# SAP30 (Sin3A associated protein 30) in Chlorocebus sabaeus

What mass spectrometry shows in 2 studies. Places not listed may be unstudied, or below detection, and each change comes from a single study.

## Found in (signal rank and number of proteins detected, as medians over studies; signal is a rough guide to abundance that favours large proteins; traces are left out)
Vero E6 cells  #3000 of 6100 (1 study)
Vero E6 cells (Chlorocebus sabaeus with Severe acute respiratory syndrome coronavirus 2)  #3100 of 6100 (1 study)
COS-7 cells  #5300 of 7900 (1 study)